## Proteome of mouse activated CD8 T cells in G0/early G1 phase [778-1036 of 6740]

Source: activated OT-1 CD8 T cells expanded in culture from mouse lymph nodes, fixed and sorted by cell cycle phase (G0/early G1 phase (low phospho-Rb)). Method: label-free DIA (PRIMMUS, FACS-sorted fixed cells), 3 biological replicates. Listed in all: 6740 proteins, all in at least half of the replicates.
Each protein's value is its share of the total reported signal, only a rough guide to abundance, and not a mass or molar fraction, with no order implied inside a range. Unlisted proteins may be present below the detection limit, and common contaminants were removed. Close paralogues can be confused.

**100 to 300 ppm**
- Aacs (Acetoacetyl-CoA synthetase)
- Aars1 (Alanine--tRNA ligase, cytoplasmic)
- Abcf2 (ATP-binding cassette sub-family F member 2)
- Abcf3 (ATP-binding cassette sub-family F member 3)
- Acaa1a (3-ketoacyl-CoA thiolase A, peroxisomal)
- Acaa2 (3-ketoacyl-CoA thiolase, mitochondrial)
- Acat1 (Acetyl-CoA acetyltransferase, mitochondrial)
- Acot7 (Cytosolic acyl coenzyme A thioester hydrolase)
- Actl6a (Actin-like protein 6A)
- Adgb (Androglobin)
- Adsl (Adenylosuccinate lyase)
- Aimp1 (Aminoacyl tRNA synthase complex-interacting multifunctional protein 1)
- Aip (AH receptor-interacting protein)
- Aldh4a1 (Delta-1-pyrroline-5-carboxylate dehydrogenase, mitochondrial)
- Anxa1 (Annexin A1)
- Anxa11 (Annexin A11)
- Anxa7 (Annexin A7)
- Ap1b1 (AP-1 complex subunit beta-1)
- Ap1g2 (AP-1 complex subunit gamma-like 2)
- Ap2m1 (AP-2 complex subunit mu)
- Apex1 (DNA repair nuclease/redox regulator APEX1)
- Arhgap1 (Rho GTPase-activating protein 1)
- Arhgap45 (Rho GTPase-activating protein 45)
- Arl8b (ADP-ribosylation factor-like protein 8B)
- Atp1b3 (Sodium/potassium-transporting ATPase subunit beta-3)
- Atp2a2 (Sarcoplasmic/endoplasmic reticulum calcium ATPase 2)
- Atp5mk (ATP synthase F(0) complex subunit k, mitochondrial)
- Atp9a (Probable phospholipid-transporting ATPase IIA)
- Baz1b (Tyrosine-protein kinase BAZ1B)
- Bbc3 (Bcl-2-binding component 3)
- Bcap31 (B-cell receptor-associated protein 31)
- Bsg (Basigin)
- Bzw2 (eIF5-mimic protein 1)
- Cab39 (Calcium-binding protein 39)
- Cbx5 (Chromobox protein homolog 5)
- Cd3d (T-cell surface glycoprotein CD3 delta chain)
- Cdc5l (Cell division cycle 5-like protein)
- Cdk7 (Cyclin-dependent kinase 7)
- Celf2 (CUGBP Elav-like family member 2)
- Chmp4b (Charged multivesicular body protein 4b)
- Chordc1 (Cysteine and histidine-rich domain-containing protein 1)
- Clta (Clathrin light chain A)
- Cnn2 (Calponin-2)
- Copg1 (Coatomer subunit gamma-1)
- Cops6 (COP9 signalosome complex subunit 6)
- Coro1b (Coronin-1B)
- Csde1 (Cold shock domain-containing protein E1)
- Csnk2b (Casein kinase II subunit beta)
- Cstf2 (Cleavage stimulation factor subunit 2)
- Ctsa (Lysosomal protective protein)
- Cyb5r3 (NADH-cytochrome b5 reductase 3)
- Cycs (Cytochrome c, somatic)
- Cyp51a1 (Lanosterol 14-alpha demethylase)
- Dbnl (Drebrin-like protein)
- Ddx18 (ATP-dependent RNA helicase DDX18)
- Ddx42 (ATP-dependent RNA helicase DDX42)
- Ddx46 (Probable ATP-dependent RNA helicase DDX46)
- Diaph1 (Protein diaphanous homolog 1)
- Dnajb11 (DnaJ homolog subfamily B member 11)
- Dnajc3 (DnaJ homolog subfamily C member 3)
- Dnajc7 (DnaJ homolog subfamily C member 7)
- Dnm2 (Dynamin-2)
- Dock2 (Dedicator of cytokinesis protein 2)
- Dpp3 (Dipeptidyl peptidase 3)
- Dpy30 (Protein dpy-30 homolog)
- Dut (Deoxyuridine 5'-triphosphate nucleotidohydrolase)
- Eif2b4 (Translation initiation factor eIF2B subunit delta)
- Eif3j1/Eif3j2 (Eukaryotic translation initiation factor 3 subunit J-A)
- Elmo1 (Engulfment and cell motility protein 1)
- Emd (Emerin)
- Eml4 (Echinoderm microtubule-associated protein-like 4)
- Erap1 (Endoplasmic reticulum aminopeptidase 1)
- Erh (Enhancer of rudimentary homolog)
- Erp44 (Endoplasmic reticulum resident protein 44)
- Fabp5 (Fatty acid-binding protein 5)
- Fam98b (Protein FAM98B)
- Fip1l1 (Pre-mRNA 3'-end-processing factor FIP1)
- Flot2 (Flotillin-2)
- Fnbp1 (Formin-binding protein 1)
- G6pdx (Glucose-6-phosphate 1-dehydrogenase X)
- Gabarapl2 (Gamma-aminobutyric acid receptor-associated protein-like 2)
- Galk1 (Galactokinase)
- Gatad1 (GATA zinc finger domain-containing protein 1)
- Gnai3 (Guanine nucleotide-binding protein G(i) subunit alpha-3)
- Grb2 (Growth factor receptor-bound protein 2)
- Grk2 (Beta-adrenergic receptor kinase 1)
- Gspt1 (Eukaryotic peptide chain release factor GTP-binding subunit ERF3A)
- Gtpbp1 (GTP-binding protein 1)
- Gtpbp4 (GTP-binding protein 4)
- H2-Q7 (H-2 class I histocompatibility antigen, Q7 alpha chain)
- Hacd3 (Very-long-chain (3R)-3-hydroxyacyl-CoA dehydratase 3)
- Hadha (Trifunctional enzyme subunit alpha, mitochondrial)
- Hars1 (Histidine--tRNA ligase, cytoplasmic)
- Hdlbp (Vigilin)
- Hk1 (Hexokinase-1)
- Hmgcs1 (Hydroxymethylglutaryl-CoA synthase, cytoplasmic)
- Hsd17b12 (Very-long-chain 3-oxoacyl-CoA reductase)
- Hspa14 (Heat shock 70 kDa protein 14)
- Hspbp1 (Hsp70-binding protein 1)
- Hsph1 (Heat shock protein 105 kDa)
- Ide (Insulin-degrading enzyme)
- Ikzf1 (DNA-binding protein Ikaros)
- Ilf2 (Interleukin enhancer-binding factor 2)
- Ilf3 (Interleukin enhancer-binding factor 3)
- Immt (MICOS complex subunit Mic60)
- Kpna2 (Importin subunit alpha-1)
- Kras (GTPase KRas)
- Lig1 (DNA ligase 1)
- Lims1 (LIM and senescent cell antigen-like-containing domain protein 1)
- Lman1 (Protein ERGIC-53)
- Lpxn (Leupaxin)
- Lrpprc (Leucine-rich PPR motif-containing protein, mitochondrial)
- Lsm12 (Protein LSM12)
- Lta4h (Leukotriene A-4 hydrolase)
- Luc7l2 (Putative RNA-binding protein Luc7-like 2)
- Lyar (Cell growth-regulating nucleolar protein)
- Lypla2 (Acyl-protein thioesterase 2)
- Mad2l1 (Mitotic spindle assembly checkpoint protein MAD2A)
- Map4 (Microtubule-associated protein 4)
- Map4k2 (Mitogen-activated protein kinase kinase kinase kinase 2)
- Mlec (Malectin)
- Mob1b (MOB kinase activator 1B)
- Mogs (Mannosyl-oligosaccharide glucosidase)
- Mov10 (Putative helicase MOV-10)
- Mrpl12 (Large ribosomal subunit protein bL12m)
- Mrto4 (mRNA turnover protein 4 homolog)
- Mtrex (Exosome RNA helicase MTR4)
- Naa15 (N-alpha-acetyltransferase 15, NatA auxiliary subunit)
- Nampt (Nicotinamide phosphoribosyltransferase)
- Nat10 (RNA cytidine acetyltransferase)
- Ncln (BOS complex subunit NCLN)
- Ncstn (Nicastrin)
- Ndufs1 (NADH-ubiquinone oxidoreductase 75 kDa subunit, mitochondrial)
- Nhp2 (H/ACA ribonucleoprotein complex subunit 2)
- Nmes1 (Normal mucosa of esophagus-specific gene 1 protein)
- Nop16 (Nucleolar protein 16)
- Nt5c (5'(3')-deoxyribonucleotidase, cytosolic type)
- Nudt5 (ADP-sugar pyrophosphatase)
- Numa1 (Nuclear mitotic apparatus protein 1)
- Nup210 (Nuclear pore membrane glycoprotein 210)
- Nup50 (Nuclear pore complex protein Nup50)
- Nup62 (Nuclear pore glycoprotein p62)
- Nup98 (Nuclear pore complex protein Nup98-Nup96)
- Oat (Ornithine aminotransferase, mitochondrial)
- Ogt (UDP-N-acetylglucosamine--peptide N-acetylglucosaminyltransferase 110 kDa subunit)
- Ola1 (Obg-like ATPase 1)
- Otub1 (Ubiquitin thioesterase OTUB1)
- Oxct1 (Succinyl-CoA:3-ketoacid coenzyme A transferase 1, mitochondrial)
- Pafah1b1 (Platelet-activating factor acetylhydrolase IB subunit beta)
- Parp1 (Poly [ADP-ribose] polymerase 1)
- Pdap1 (28 kDa heat- and acid-stable phosphoprotein)
- Pdcd10 (Programmed cell death protein 10)
- Pdcd11 (Protein RRP5 homolog)
- Pdcd4 (Programmed cell death protein 4)
- Pdhb (Pyruvate dehydrogenase E1 component subunit beta, mitochondrial)
- Pes1 (Pescadillo homolog)
- Pfas (Phosphoribosylformylglycinamidine synthase)
- Pfdn6 (Prefoldin subunit 6)
- Plaa (Phospholipase A-2-activating protein)
- Pnp (Purine nucleoside phosphorylase)
- Polr2a (DNA-directed RNA polymerase II subunit RPB1)
- Polr2b (DNA-directed RNA polymerase II subunit RPB2)
- Ppp2cb (Serine/threonine-protein phosphatase 2A catalytic subunit beta isoform)
- Prep (Prolyl endopeptidase)
- Prkacb (cAMP-dependent protein kinase catalytic subunit beta)
- Prps1 (Ribose-phosphate pyrophosphokinase 1)
- Prrc2c (Protein PRRC2C)
- Psmb8 (Proteasome subunit beta type-8)
- Psmd4 (26S proteasome non-ATPase regulatory subunit 4)
- Psmd9 (26S proteasome non-ATPase regulatory subunit 9)
- Pspc1 (Paraspeckle component 1)
- Ptpa (Serine/threonine-protein phosphatase 2A activator)
- Ptpn1 (Tyrosine-protein phosphatase non-receptor type 1)
- Pwp2 (Periodic tryptophan protein 2 homolog)
- Pygb (Glycogen phosphorylase, brain form)
- Qars1 (Glutamine--tRNA ligase)
- Rab1b (Ras-related protein Rab-1B)
- Rab2a (Ras-related protein Rab-2A)
- Rab6a (Ras-related protein Rab-6A)
- Rad23b (UV excision repair protein RAD23 homolog B)
- Ranbp2 (E3 SUMO-protein ligase RanBP2)
- Raver1 (Ribonucleoprotein PTB-binding 1)
- Rbm25 (RNA-binding protein 25)
- Rdh11 (Retinol dehydrogenase 11)
- Recql5 (ATP-dependent DNA helicase Q5)
- Rfc2 (Replication factor C subunit 2)
- Rhog (Rho-related GTP-binding protein RhoG)
- Rpa1 (Replication protein A 70 kDa DNA-binding subunit)
- Rpa2 (Replication protein A 32 kDa subunit)
- Rpl37 (Large ribosomal subunit protein eL37)
- Rpl37a (Large ribosomal subunit protein eL43)
- Rps6ka1 (Ribosomal protein S6 kinase alpha-1)
- Rras2 (Ras-related protein R-Ras2)
- Rrm1 (Ribonucleoside-diphosphate reductase large subunit)
- Rrs1 (Ribosome biogenesis regulatory protein homolog)
- Rsu1 (Ras suppressor protein 1)
- Rtn3 (Reticulon-3)
- Sdha (Succinate dehydrogenase [ubiquinone] flavoprotein subunit, mitochondrial)
- Sdhb (Succinate dehydrogenase [ubiquinone] iron-sulfur subunit, mitochondrial)
- Sec22b (Vesicle-trafficking protein SEC22b)
- Sec23b (Protein transport protein Sec23B)
- Sec31a (Protein transport protein Sec31A)
- Sec63 (Translocation protein SEC63 homolog)
- Sfxn1 (Sideroflexin-1)
- Sh3bgrl3 (SH3 domain-binding glutamic acid-rich-like protein 3)
- Sh3bp1 (SH3 domain-binding protein 1)
- Sh3kbp1 (SH3 domain-containing kinase-binding protein 1)
- Shmt1 (Serine hydroxymethyltransferase, cytosolic)
- Skic8 (Superkiller complex protein 8)
- Smarca4 (SWI/SNF-related matrix-associated actin-dependent regulator of chromatin subfamily A member 4)
- Smc1a (Structural maintenance of chromosomes protein 1A)
- Smchd1 (Structural maintenance of chromosomes flexible hinge domain-containing protein 1)
- Snrnp40 (U5 small nuclear ribonucleoprotein 40 kDa protein)
- Snrpa (U1 small nuclear ribonucleoprotein A)
- Snrpc (U1 small nuclear ribonucleoprotein C)
- Srp54 (Signal recognition particle subunit SRP54)
- Srp68 (Signal recognition particle subunit SRP68)
- Srrt (Serrate RNA effector molecule homolog)
- Sting1 (Stimulator of interferon genes protein)
- Stk24 (Serine/threonine-protein kinase 24)
- Strap (Serine-threonine kinase receptor-associated protein)
- Sun2 (SUN domain-containing protein 2)
- Supt4h1a/Supt4h1b (Transcription elongation factor SPT4-A)
- Tbcb (Tubulin-folding cofactor B)
- Tcea1 (Transcription elongation factor A protein 1)
- Tcerg1 (Transcription elongation regulator 1)
- Tes (Testin)
- Tfip11 (Tuftelin-interacting protein 11)
- Tial1 (Nucleolysin TIAR)
- Tle3 (Transducin-like enhancer protein 3)
- Tmed9 (Transmembrane emp24 domain-containing protein 9)
- Tmsb4x (Thymosin beta-4)
- Tomm34 (Mitochondrial import receptor subunit TOM34)
- Tor1aip1 (Torsin-1A-interacting protein 1)
- Tpr (Nucleoprotein TPR)
- Tpt1 (Translationally-controlled tumor protein)
- Tra2a (Transformer-2 protein homolog alpha)
- Trpv2 (Transient receptor potential cation channel subfamily V member 2)
- Uba2 (SUMO-activating enzyme subunit 2)
- Ubap2l (Ubiquitin-associated protein 2-like)
- Ube2i (SUMO-conjugating enzyme UBC9)
- Ubxn1 (UBX domain-containing protein 1)
- Uchl5 (Ubiquitin carboxyl-terminal hydrolase isozyme L5)
- Ufm1 (Ubiquitin-fold modifier 1)
- Uggt1 (UDP-glucose:glycoprotein glucosyltransferase 1)
- Umps (Uridine 5'-monophosphate synthase)
- Usp14 (Ubiquitin carboxyl-terminal hydrolase 14)
- Usp39 (Ubiquitin carboxyl-terminal hydrolase 39)
- Vav1 (Proto-oncogene vav)
- Vps25 (Vacuolar protein-sorting-associated protein 25)
- Wars1 (Tryptophan--tRNA ligase, cytoplasmic)
- Wdr3 (WD repeat-containing protein 3)
- Wdr43 (WD repeat-containing protein 43)
- Wdr82 (WD repeat-containing protein 82)
- Xrn2 (5'-3' exoribonuclease 2)
- Yars1 (Tyrosine--tRNA ligase, cytoplasmic)
- Zap70 (Tyrosine-protein kinase ZAP-70)
- Znf207 (BUB3-interacting and GLEBS motif-containing protein ZNF207)
- Zyx (Zyxin)